MYBBP1A Myb-binding protein 1A, Homo sapiens (entries 1 to 285 of 1142)

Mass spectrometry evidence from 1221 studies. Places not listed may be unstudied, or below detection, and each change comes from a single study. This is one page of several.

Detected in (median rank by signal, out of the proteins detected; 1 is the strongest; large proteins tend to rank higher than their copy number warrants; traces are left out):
- cultured breast cell line — #56 of 6900 (1 study)
- MDA-MB-435 cells — #36 of 2000 (1 study)
- 1BR3-hTERT cells — #76 of 7400 (1 study)
- NCI-H929 cells — #89 of 8500 (1 study)
- A549 cells (Homo sapiens with Human adenovirus C serotype 5) — #76 of 5600 (1 study)
- JJN-3 cells — #120 of 8400 (1 study)
- Flp-In T-REx 293 cells — #130 of 8300 (1 study)
- KYSE-270 cells — #130 of 8300 (1 study)
- LM2 cells — #140 of 7400 (1 study)
- MEL202 R625G-DEG cells — #160 of 7900 (1 study)
- MDA-MB-231-LM2 cells — #140 of 5600 (1 study)
- SNU-C5 cells (Homo sapiens with Escherichia coli) — #180 of 9100 (1 study)
- N/TERT-1 keratinocytes — #160 of 6900 (1 study)
- 293T cells (Homo sapiens with Severe acute respiratory syndrome coronavirus 2) — #180 of 7600 (1 study)
- A549 cells (Homo sapiens with Simian adenovirus Y25 with Severe acute respiratory syndrome coronavirus 2) — #160 of 6400 (1 study)
- fibroblasts (Homo sapiens with Human betaherpesvirus 5) — #180 of 6900 (1 study)
- giant cell tumor of bone cells — #190 of 7000 (1 study)
- NALM-6 cells — #210 of 8100 (1 study)
- T2 cells — #160 of 4700 (1 study)
- urothelial cells (Homo sapiens with BK polyomavirus) — #210 of 7500 (1 study)
- Huh7 cells (Homo sapiens with MERS coronavirus) — #200 of 6900 (1 study)
- urothelial cells — #210 of 7500 (1 study)
- SNU-C5 cells — #220 of 8000 (1 study)
- KBM-7 cells — #210 of 7500 (1 study)
- SU.86.86 cells — #230 of 7900 (1 study)
- bladder cancer cell lines — #180 of 4900 (1 study)
- CHP-212 cells — #110 of 1900 (1 study)
- lymphoblastoid cells — #160 of 3600 (2 studies, 100 to 210)
- ovarian clear cell carcinoma cells — #210 of 6100 (1 study)
- RD cells (Homo sapiens with Enterovirus A71) — #140 of 2600 (1 study)
- LS180 cells — #290 of 11000 (1 study)
- urothelial tumoroids — #170 of 3800 (1 study)
- UM-UC-3 cells — #180 of 4100 (2 studies, 160 to 210)
- SF188 cells — #150 of 2800 (1 study)
- cultured cancer cells — #260 of 8300 (1 study)
- embryonic stem cells — #250 of 7100 (6 studies, 160 to 2200)
- GP2d cells — #230 of 6200 (1 study)
- TEX cells — #250 of 6800 (1 study)
- 1321N1 cells — #310 of 11000 (1 study)
- PSN1 cells — #290 of 8900 (1 study)
- osteosarcoma cells — #260 of 7100 (1 study)
- D283 Med cells — #300 of 9600 (1 study)
- 293T cells — #230 of 5400 (2 studies, 170 to 290)
- Hep3B2.1-7 cells — #270 of 6600 (1 study)
- prostate tumor orthograft (Homo sapiens with Mus musculus) — #180 of 3000 (1 study)
- OCI-Ly1 cells — #310 of 7900 (1 study)
- Patu-T cells — #190 of 2800 (1 study)
- Ewing sarcoma xenograft tumors (Homo sapiens with Mus musculus) — #270 of 5600 (1 study)
- cancer cell lines — #300 of 6900 (2 studies, 140 to 460)
- HaCaT cells (Homo sapiens with Human alphaherpesvirus 1) — #280 of 5800 (1 study)
- iPS cells — #220 of 3400 (5 studies, 200 to 700)
- SK-MEL-28 cells — #320 of 7000 (2 studies, 320 to 330)
- Flp-In 293 cells — #340 of 7700 (1 study)
- T-REx-293 cells — #330 of 7100 (2 studies, 300 to 360)
- EOL-1 cells — #300 of 5900 (1 study)
- cervical squamous cell carcinoma cells — #320 of 6300 (1 study)
- SNU-423 cells — #330 of 6600 (1 study)
- A549-ACE2 cells (Homo sapiens with Severe acute respiratory syndrome coronavirus 2) — #310 of 5700 (3 studies, 250 to 770)
- OMM2.3 cells — #240 of 3300 (1 study)
- TIG-3 cells — #340 of 6700 (1 study)
- HCC827 cells — #280 of 4500 (2 studies, 120 to 440)
- UT-7 cells — #320 of 5900 (1 study)
- LNCaP-abl cells — #180 of 1900 (1 study)
- SD-1 cells — #320 of 5700 (1 study)
- HCCLM3 cells — #320 of 5800 (1 study)
- THP-1 macrophages (Homo sapiens with Vaccinia virus) — #360 of 7200 (1 study)
- A549 cells (Homo sapiens with Influenza A virus) — #360 of 7100 (4 studies, 190 to 1400)
- A549-ACE2 cells — #330 of 5700 (3 studies, 240 to 760)
- T24 cells — #340 of 5700 (3 studies, 130 to 1000)
- OCI-AML2 cells — #320 of 5200 (2 studies, 320 to 330)
- U937 cells — #330 of 5400 (6 studies, 230 to 1100)
- NCI-H1568 cells — #390 of 7200 (1 study)
- renal proximal tubular epithelial cells — #400 of 7500 (1 study)
- PL-21 cells — #350 of 5700 (1 study)
- tumor pericytes — #340 of 5600 (1 study)
- ML-2 cells — #350 of 5800 (1 study)
- U1 cells (Homo sapiens with Human immunodeficiency virus 1) — #370 of 6400 (1 study)
- MIA PaCa-2 cells — #330 of 5200 (12 studies, middle half 230 to 500)
- renal proximal tubular epithelial cells (Homo sapiens with BK polyomavirus) — #400 of 7500 (1 study)
- SIG-M5 cells — #360 of 5800 (1 study)
- RS4;11 cells — #360 of 5800 (1 study)
- PLB-985 cells — #360 of 5900 (1 study)
- BPH1 cells — #190 of 1600 (1 study)
- KG-1 cells — #380 of 6000 (1 study)
- OCI-AML5 cells — #380 of 5900 (1 study)
- Burkitt lymphoma tumor — #340 of 4900 (1 study)
- SUIT-2.028 cells — #200 of 1700 (1 study)
- OCI-AML3 cells — #320 of 4300 (3 studies, 310 to 660)
- LNCaP cells — #350 of 5000 (8 studies, middle half 330 to 540)
- JeKo-1 cells — #370 of 5500 (1 study)
- prostate cancer cells — #420 of 7100 (3 studies, 200 to 1000)
- SQ20B cells — #290 of 3200 (1 study)
- fibroblasts (Homo sapiens with human cytomegalovirus) — #410 of 6600 (1 study)
- HEL92.1.7 cells — #390 of 5800 (1 study)
- 143B cells — #350 of 4500 (1 study)
- A549 cells (Homo sapiens with Influenza B virus) — #380 of 5300 (1 study)
- A375R cells — #400 of 5600 (1 study)
- SET-2 cells — #410 of 5900 (1 study)
- urothelial tumor cells — #320 of 3700 (1 study)
- low-grade serous ovarian cancer cells — #310 of 3400 (1 study)
- iPSC-derived cardiac cells — #440 of 6800 (1 study)
- Expi293F cells — #320 of 3400 (1 study)
- gastric cancer cell lines — #470 of 7500 (1 study)
- HFFF-TERT fibroblasts (Homo sapiens with Human betaherpesvirus 5) — #460 of 7000 (2 studies, 390 to 520)
- pancreatic cancer cells — #430 of 6300 (3 studies, 380 to 450)
- fibroblasts (Homo sapiens with Murine respirovirus) — #480 of 7300 (1 study)
- HFFF-TERT fibroblasts (Homo sapiens with Vaccinia virus) — #470 of 6900 (2 studies, 330 to 600)
- HFFF2 cells (Homo sapiens with Human betaherpesvirus 5) — #460 of 6800 (1 study)
- LNCaP AI cells — #460 of 6700 (1 study)
- A673 cells — #430 of 5900 (2 studies, 160 to 710)
- HL-60 cells — #410 of 5400 (5 studies, 320 to 1900)
- HFFF-TERT fibroblasts — #470 of 6900 (2 studies, 340 to 600)
- LM3 cells — #420 of 5300 (1 study)
- HEK293 cells — #440 of 5700 (50 studies, middle half 280 to 630)
- C-28/I2 cells — #360 of 3800 (1 study)
- A549 cells — #460 of 6200 (31 studies, middle half 340 to 790)
- JSQ-3 cells — #330 of 3300 (1 study)
- MRC-5 cells (Homo sapiens with Simian adenovirus Y25 with Severe acute respiratory syndrome coronavirus 2) — #460 of 5900 (1 study)
- NCI-H1975 cells — #440 of 5500 (2 studies, 410 to 470)
- KM12L4a cells — #450 of 5600 (1 study)
- 22Rv1 cells — #430 of 5100 (9 studies, middle half 320 to 860)
- MCF7 and T47D cells — #520 of 7400 (1 study)
- SW480 cells — #480 of 6500 (9 studies, middle half 410 to 610)
- HEK293 Flp-In cells — #550 of 8400 (1 study)
- pancreatic stellate cells — #390 of 4200 (1 study)
- SW480 and SW620 cells — #370 of 3700 (1 study)
- naive pluripotent stem cells — #400 of 4300 (1 study)
- Huh7 cells (Homo sapiens with SARS coronavirus) — #500 of 6500 (1 study)
- SK-N-BE(2) cells (Homo sapiens with Human alphaherpesvirus 3) — #460 of 5600 (1 study)
- epithelial cells — #330 of 2900 (1 study)
- SKM-1 cells — #480 of 6000 (1 study)
- OV231 cells — #530 of 7200 (1 study)
- A549-hACE2 cells (Homo sapiens with Severe acute respiratory syndrome coronavirus 2) — #520 of 6700 (1 study)
- endothelial cells — #420 of 4300 (1 study)
- HAP1 cells — #530 of 7000 (12 studies, middle half 330 to 710)
- MM6 cells — #490 of 5900 (1 study)
- MDA-MB-468 cells — #480 of 5600 (5 studies, 190 to 1100)
- RKO cells — #460 of 5200 (9 studies, middle half 290 to 600)
- LUHMES cells — #440 of 4700 (2 studies, 330 to 540)
- NCI-H23 cells — #470 of 5400 (2 studies, 310 to 630)
- CHME3 cells — #390 of 3800 (1 study)
- 451Lu cells — #400 of 4000 (1 study)
- MO3.13 cells — #320 of 2400 (2 studies, 230 to 400)
- BLM cells — #570 of 7700 (1 study)
- KM12 cells — #480 of 5500 (2 studies, 410 to 550)
- liver sinusoidal endothelial cells — #540 of 6800 (1 study)
- A375 cells — #490 of 5600 (16 studies, middle half 380 to 640)
- ME-1 cells — #500 of 5800 (1 study)
- osteoblasts — #550 of 7100 (1 study)
- HT-1080 cells — #460 of 5000 (5 studies, 310 to 1600)
- RH36 cells — #430 of 4300 (1 study)
- astrocytes (Homo sapiens with Human immunodeficiency virus 1 with Severe acute respiratory syndrome coronavirus 2) — #500 of 5600 (1 study)
- chorionic villi — #260 of 1500 (1 study)
- A549-hACE2 cells — #560 of 6700 (1 study)
- OECM-1 cells — #550 of 6700 (1 study)
- HEK293T cells — #480 of 4900 (49 studies, middle half 270 to 770)
- SEM cells — #620 of 8100 (1 study)
- WM-266-4 cells — #340 of 2500 (1 study)
- mesangial cells — #570 of 6800 (1 study)
- SK-BR-3 cells — #520 of 5600 (3 studies, 140 to 1700)
- bone marrow stromal stem cells — #420 of 3700 (1 study)
- DAOY cells — #540 of 5900 (2 studies, 410 to 680)
- dermal microvascular endothelial cells — #580 of 6700 (2 studies, 550 to 600)
- induced pluripotent stem cells — #600 of 7000 (20 studies, middle half 360 to 790)
- stem cell-derived cerebral organoids — #540 of 5600 (1 study)
- Huh7 cells (Homo sapiens with Severe acute respiratory syndrome coronavirus 2) — #560 of 5900 (2 studies, 210 to 910)
- iPSC-derived neuronal cells — #640 of 7600 (1 study)
- bone marrow mesenchymal stem cells — #550 of 5500 (2 studies, 200 to 900)
- HMC3 cells — #670 of 8100 (2 studies, 330 to 1000)
- MOLT-4 cells — #550 of 5600 (2 studies, 440 to 670)
- ACH-3P cells — #380 of 2600 (1 study)
- cholangiocytes — #650 of 7500 (1 study)
- Huh1 cells — #580 of 5900 (2 studies, 150 to 1000)
- MEG-01 cells — #650 of 7300 (2 studies, 580 to 710)
- RD cells — #670 of 7700 (2 studies, 380 to 950)
- 92-1 cells — #410 of 2900 (1 study)
- HPNE cells — #540 of 4900 (1 study)
- A1847 cells — #510 of 4400 (1 study)
- SK-HEP-1 cells — #460 of 3600 (1 study)
- acute myeloid leukemia cells — #510 of 4300 (1 study)
- Ishikawa cells — #570 of 5400 (2 studies, 320 to 810)
- HepAD38 cells — #520 of 4400 (1 study)
- UPMD2 cells — #440 of 3200 (1 study)
- iPSC-derived neural cells — #710 of 8300 (1 study)
- hESC-derived organoids — #660 of 7200 (1 study)
- KCNR cells — #750 of 8700 (1 study)
- astrocytes (Homo sapiens with Severe acute respiratory syndrome coronavirus 2) — #600 of 5600 (1 study)
- A549 cells (Homo sapiens with Severe acute respiratory syndrome coronavirus 2) — #520 of 4100 (4 studies, 190 to 610)
- HMy2.C1R cells — #720 of 7700 (1 study)
- proximal tubular epithelial cells — #660 of 6400 (1 study)
- A-498 cells — #600 of 5300 (2 studies, 380 to 830)
- Mono-Mac-6 cells — #640 of 6000 (1 study)
- iPSC-derived myoblasts — #630 of 5700 (1 study)
- SW1990 cells — #690 of 7000 (1 study)
- THP-1 cells (Homo sapiens with Semliki Forest virus) — #580 of 4900 (1 study)
- BT-549 cells — #640 of 5900 (4 studies, 620 to 1200)
- OVCAR-3 cells — #780 of 8700 (2 studies, 690 to 880)
- H1299 cells — #720 of 7300 (3 studies, 270 to 4400)
- WM239A cells — #710 of 7200 (1 study)
- RERF-LC-KJ cells — #480 of 3300 (1 study)
- Panc 10.05 cells — #630 of 5500 (1 study)
- OSU-CLL cells — #250 of 840 (1 study)
- fibroblasts — #640 of 5700 (6 studies, 350 to 1700)
- LP-1 cells — #780 of 8100 (1 study)
- KG-1a cells — #670 of 6000 (1 study)
- embryoid bodies — #740 of 7200 (1 study)
- KM12SM cells — #720 of 6700 (1 study)
- RC-K8 cells — #780 of 7800 (1 study)
- hepatic stellate cells — #710 of 6400 (1 study)
- HCT116 cells — #630 of 5100 (34 studies, middle half 400 to 790)
- GSC456 glioblastoma stem cells — #740 of 7000 (1 study)
- KMS-34 cells — #600 of 4700 (1 study)
- ChiPS4 cells — #550 of 3900 (1 study)
- U251 cells — #660 of 5400 (3 studies, 640 to 1300)
- HUVEC-CS cells — #690 of 5900 (1 study)
- VCaP cells — #710 of 6300 (2 studies, 330 to 1100)
- PC-3 cells — #690 of 5800 (10 studies, middle half 510 to 870)
- NCI-H2030 cells — #680 of 5600 (2 studies, 660 to 700)
- trophectoderm-like cells — #850 of 8600 (1 study)
- myospheres — #450 of 2500 (1 study)
- SW620 cells — #650 of 5000 (6 studies, 410 to 960)
- COR-L24 cells — #850 of 8500 (1 study)
- Huh7 cells — #770 of 7000 (12 studies, middle half 550 to 1000)
- SK-MEL-147 cells — #820 of 8000 (1 study)
- N/TERT keratinocytes — #640 of 4700 (1 study)
- H1792 cells — #500 of 2900 (1 study)
- SH-SY5Y cells — #780 of 7100 (16 studies, middle half 410 to 1000)
- kidney tubular epithelial cells — #900 of 9200 (1 study)
- HBEC3-KT cells — #640 of 4600 (1 study)
- HCT-15 cells — #690 of 5400 (1 study)
- HLE-B3 cells — #640 of 4600 (1 study)
- MV4-11 cells — #760 of 6300 (6 studies, 330 to 1200)
- MCF10A cells — #640 of 4500 (10 studies, middle half 570 to 800)
- MDA-MB-231 cells — #640 of 4500 (37 studies, middle half 410 to 1100)
- KM12C cells — #790 of 6800 (1 study)
- HSMM-C3 cells — #620 of 4100 (1 study)
- MSTO-211H spheroids — #180 of 360 (1 study)
- peripheral blood AML blasts — #720 of 5500 (1 study)
- SCC13 cells — #650 of 4400 (1 study)
- H4 neuroglioma cells — #580 of 3500 (1 study)
- QBI-293 cells — #820 of 7000 (1 study)
- VM-Cub-1 cells — #480 of 2400 (1 study)
- BJ-5ta cells — #790 of 6400 (1 study)
- imBMEP-A cells — #590 of 3500 (1 study)
- HT-29 cells — #840 of 7100 (6 studies, 350 to 1000)
- A431 cells — #890 of 7900 (3 studies, 290 to 3000)
- A549-ACE2 cells (Homo sapiens with Severe acute respiratory syndrome-related coronavirus) — #760 of 5700 (1 study)
- U-87 MG cells — #730 of 5200 (4 studies, 320 to 850)
- AC16 cells (Homo sapiens with Severe acute respiratory syndrome coronavirus 2) — #670 of 4400 (1 study)
- SUM159PT cells — #760 of 5600 (5 studies, 190 to 930)
- HSC-6 cells — #580 of 3200 (1 study)
- OVCAR-8 cells — #800 of 6000 (3 studies, 370 to 910)
- Caco-2 cells (Homo sapiens with Severe acute respiratory syndrome coronavirus 2) — #730 of 5100 (4 studies, 590 to 1300)
- testis — #780 of 5700 (1 study)
- AC16 cells — #830 of 6500 (2 studies, 710 to 950)
- decidua — #450 of 1900 (1 study)
- 2102Ep cells — #580 of 3200 (1 study)
- HFF-1 cells (Homo sapiens with Human betaherpesvirus 5) — #740 of 5100 (1 study)
- MelJuSo cells — #740 of 5000 (2 studies, 250 to 1200)
- peripheral blood leukemia cells — #790 of 5600 (3 studies, 780 to 1000)
- PC-3 and PC-3M cells — #540 of 2600 (1 study)
- CHLA-266 cells — #550 of 2700 (1 study)
- valve interstitial cells — #920 of 7600 (1 study)
- pluripotent stem cells — #790 of 5600 (1 study)
- colorectal cancer organoids — #840 of 6300 (2 studies, 470 to 1200)
- A431/CCKBR cells — #630 of 3500 (1 study)
- iPSC-derived endothelial cells — #870 of 6700 (1 study)
- AML blasts — #810 of 5800 (2 studies, 620 to 1000)
- CD4+ T cells — #780 of 5200 (4 studies, 450 to 1200)
- NB1 cells — #990 of 8300 (2 studies, 920 to 1100)
- SW1463 cells — #1000 of 8600 (1 study)
- Kasumi-1 cells — #730 of 4500 (3 studies, 470 to 2200)
- HEK293T cells (Homo sapiens with Severe acute respiratory syndrome coronavirus 2) — #790 of 5200 (1 study)
- HFFF-TERT fibroblasts (Homo sapiens with human cytomegalovirus) — #840 of 5800 (1 study)
- MKN cells — #520 of 2200 (1 study)
- HepG2 cells — #840 of 5800 (21 studies, middle half 570 to 1300)
- Panc-1 cells — #840 of 5600 (8 studies, middle half 690 to 1000)
- TT cells — #1000 of 8100 (1 study)
- HFFF2 cells — #920 of 6700 (1 study)
- DKFZ-BT66 cells — #860 of 5700 (1 study)
- skin tumor — #920 of 6500 (1 study)
- H4 cells — #820 of 5100 (1 study)
- H9 embryonic stem cells — #780 of 4600 (1 study)
- K562 cells — #890 of 5900 (23 studies, middle half 570 to 1200)
- T-ALL cells — #800 of 4800 (2 studies, 540 to 1100)